## A2KBC6 Anti-FactorVIII scFv, Homo sapiens

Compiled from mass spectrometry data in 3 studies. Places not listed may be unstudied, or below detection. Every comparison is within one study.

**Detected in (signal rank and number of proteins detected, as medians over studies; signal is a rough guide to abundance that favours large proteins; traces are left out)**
breast milk [rank 100 of 460 (1 study)]
vagina (microbial community with Homo sapiens) [rank 200 of 520 (1 study)]

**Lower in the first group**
skin biopsies of human volunteers and psoriasis patients | psoriatic lesional skin vs healthy skin | 3.1x (n=5)